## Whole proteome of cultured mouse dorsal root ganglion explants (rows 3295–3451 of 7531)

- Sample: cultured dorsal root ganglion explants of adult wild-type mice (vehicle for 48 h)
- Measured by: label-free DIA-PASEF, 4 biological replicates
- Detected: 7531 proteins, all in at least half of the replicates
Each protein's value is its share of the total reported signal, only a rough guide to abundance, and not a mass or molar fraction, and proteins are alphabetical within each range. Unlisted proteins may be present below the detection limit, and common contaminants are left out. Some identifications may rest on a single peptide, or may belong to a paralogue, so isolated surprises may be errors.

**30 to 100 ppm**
gene,protein
Abca9,ATP-binding cassette sub-family A member 9
Adam11,Disintegrin and metalloproteinase domain-containing protein 11
Agpat1,1-acyl-sn-glycerol-3-phosphate acyltransferase alpha
Ahsa2,Activator of 90 kDa heat shock protein ATPase homolog 2
Aldh3a1,"Aldehyde dehydrogenase, dimeric NADP-preferring"
Amacr,Alpha-methylacyl-CoA racemase
Antkmt,Adenine nucleotide translocase lysine N-methyltransferase
Apip,Methylthioribulose-1-phosphate dehydratase
Arhgef17,Rho guanine nucleotide exchange factor 17
Arxes1,Adipocyte-related X-chromosome expressed sequence 1
Aspscr1,Tether containing UBX domain for GLUT4
Atp6ap2,Renin receptor
Bckdk,Branched-chain alpha-ketoacid dehydrogenase kinase
Caskin1,Caskin-1
Ccdc22,Coiled-coil domain-containing protein 22
Cdh13,Cadherin-13
Clec2l,C-type lectin domain family 2 member L
Cog3,Conserved oligomeric Golgi complex subunit 3
Commd2,COMM domain-containing protein 2
Coq8a,"Atypical kinase COQ8A, mitochondrial"
Crabp1,Cellular retinoic acid-binding protein 1
Crlf1,Cytokine receptor-like factor 1
Crocc2,Ciliary rootlet coiled-coil protein 2
Cspg4,Chondroitin sulfate proteoglycan 4
Dap3,Small ribosomal subunit protein mS29
Ddhd1,Phospholipase DDHD1
Decr2,"Peroxisomal 2,4-dienoyl-CoA reductase [(3E)-enoyl-CoA-producing]"
Dgat1,Diacylglycerol O-acyltransferase 1
Dgkz,Diacylglycerol kinase zeta
Diaph2,Protein diaphanous homolog 2
Dlg2,Disks large homolog 2
Dmtn,Dematin
Dpyd,Dihydropyrimidine dehydrogenase [NADP(+)]
Eif1ax,"Eukaryotic translation initiation factor 1A, X-chromosomal"
Eif2b5,Translation initiation factor eIF2B subunit epsilon
Epb41,Protein 4.1
Epg5,Ectopic P granules protein 5 homolog
Ergic2,Endoplasmic reticulum-Golgi intermediate compartment protein 2
Fbln2,Fibulin-2
Fcgrt,IgG receptor FcRn large subunit p51
Fcsk,L-fucose kinase
Fsd1,Fibronectin type III and SPRY domain-containing protein 1
Fuca1,Tissue alpha-L-fucosidase
Garnl3,GTPase-activating Rap/Ran-GAP domain-like protein 3
Get1,Guided entry of tail-anchored proteins factor 1
Gga1,ADP-ribosylation factor-binding protein GGA1
Gne,Bifunctional UDP-N-acetylglucosamine 2-epimerase/N-acetylmannosamine kinase
Gopc,Golgi-associated PDZ and coiled-coil motif-containing protein
Gpr107,Protein GPR107
H2ac11,Histone H2A type 1-G
Hbs1l,HBS1-like protein
Hepacam,Hepatic and glial cell adhesion molecule
Hip1r,Huntingtin-interacting protein 1-related protein
Igh-1a,
Ilvbl,2-hydroxyacyl-CoA lyase 2
Isca1,"Iron-sulfur cluster assembly 1 homolog, mitochondrial"
Itga4,Integrin alpha-4
Itgb8,Integrin beta-8
Kank4,KN motif and ankyrin repeat domain-containing protein 4
Kmt2a,Histone-lysine N-methyltransferase 2A
Lemd3,Inner nuclear membrane protein Man1
Lgalsl,Galectin-related protein
Lhfpl2,LHFPL tetraspan subfamily member 2 protein
Lztfl1,Leucine zipper transcription factor-like protein 1
Maco1,Macoilin
Man2a2,Alpha-mannosidase 2x
Mark1,Serine/threonine-protein kinase MARK1
Mblac2,Acyl-coenzyme A thioesterase MBLAC2
Mest,Mesoderm-specific transcript protein
Mfsd2a,Sodium-dependent lysophosphatidylcholine symporter 1
Micos10,MICOS complex subunit Mic10
Minpp1,Multiple inositol polyphosphate phosphatase 1
Mprip,Myosin phosphatase Rho-interacting protein
Mrpl21,Large ribosomal subunit protein bL21m
Mrpl3,Large ribosomal subunit protein uL3m
Mrpl34,Large ribosomal subunit protein bL34m
Mrpl58,Large ribosomal subunit protein mL62
Mrps23,Small ribosomal subunit protein mS23
Naa30,N-alpha-acetyltransferase 30
Nck2,Cytoplasmic protein NCK2
Ncs1,Neuronal calcium sensor 1
Ndufaf4,NADH dehydrogenase [ubiquinone] 1 alpha subcomplex assembly factor 4
Nf1,Neurofibromin
Nfat5,Nuclear factor of activated T-cells 5
Nhlrc2,NHL repeat-containing protein 2
Nmt2,Glycylpeptide N-tetradecanoyltransferase 2
Nptx2,Neuronal pentraxin-2
Nt5c3b,7-methylguanosine phosphate-specific 5'-nucleotidase
Nub1,NEDD8 ultimate buster 1
Nudcd2,NudC domain-containing protein 2
Ogfr,Opioid growth factor receptor
Opa3,Optic atrophy 3 protein homolog
Oplah,5-oxoprolinase
Osbpl3,Oxysterol-binding protein-related protein 3
Osbpl8,Oxysterol-binding protein-related protein 8
Otud6b,Deubiquitinase OTUD6B
Paip1,Polyadenylate-binding protein-interacting protein 1
Palmd,Palmdelphin
Pam,Peptidyl-glycine alpha-amidating monooxygenase
Pdcl,Phosducin-like protein
Pelo,Protein pelota homolog
Pex5l,PEX5-related protein
Pgm2,Phosphopentomutase
Pkn1,Serine/threonine-protein kinase N1
Plscr1,Phospholipid scramblase 1
Poglut2,Protein O-glucosyltransferase 2
Polr2e,"DNA-directed RNA polymerases I, II, and III subunit RPABC1"
Ppp1r12a,Protein phosphatase 1 regulatory subunit 12A
Prepl,Prolyl endopeptidase-like
Prmt3,Protein arginine N-methyltransferase 3
Prodh,"Proline dehydrogenase 1, mitochondrial"
Prpf31,U4/U6 small nuclear ribonucleoprotein Prp31
Psmf1,Proteasome inhibitor PI31 subunit
Pten,"Phosphatidylinositol 3,4,5-trisphosphate 3-phosphatase and dual-specificity protein phosphatase PTEN"
Rad23a,UV excision repair protein RAD23 homolog A
Rap1gap2,Rap1 GTPase-activating protein 2
Rela,Transcription factor p65
Rnf126,E3 ubiquitin-protein ligase RNF126
Rpap1,RNA polymerase II-associated protein 1
Rpl32-ps,Putative large ribosomal subunit protein eL32'
Rps27a,Ubiquitin-ribosomal protein eS31 fusion protein
S100a16,Protein S100-A16
Sar1b,Small COPII coat GTPase SAR1B
Scrib,Protein scribble homolog
Serpinf1,Pigment epithelium-derived factor
Sf3b4,Splicing factor 3B subunit 4
Sh3gl2,Endophilin-A1
Slc6a15,Sodium-dependent neutral amino acid transporter B(0)AT2
Smarca4,SWI/SNF-related matrix-associated actin-dependent regulator of chromatin subfamily A member 4
Snf8,Vacuolar-sorting protein SNF8
Snx4,Sorting nexin-4
Son,Protein SON
Sorbs3,Vinexin
Spats2,Spermatogenesis-associated serine-rich protein 2
Sting1,Stimulator of interferon genes protein
Stxbp3,Syntaxin-binding protein 3
Stxbp5,Syntaxin-binding protein 5
Tbc1d15,TBC1 domain family member 15
Tcof1,Treacle protein
Timm22,Mitochondrial import inner membrane translocase subunit Tim22
Tra2a,Transformer-2 protein homolog alpha
Trappc4,Trafficking protein particle complex subunit 4
Trip10,Cdc42-interacting protein 4
Triqk,Triple QxxK/R motif-containing protein
Tut7,Terminal uridylyltransferase 7
Ube2v2,Ubiquitin-conjugating enzyme E2 variant 2
Ube4a,Ubiquitin conjugation factor E4 A
Umps,Uridine 5'-monophosphate synthase
Vps53,Vacuolar protein sorting-associated protein 53 homolog
Washc5,WASH complex subunit 5
Wdr77,Methylosome protein WDR77
Xrn1,5'-3' exoribonuclease 1
Yes1,Tyrosine-protein kinase Yes
Yif1b,Protein YIF1B
Zc3h15,Zinc finger CCCH domain-containing protein 15
Zpr1,Zinc finger protein ZPR1
Zswim8,Zinc finger SWIM domain-containing protein 8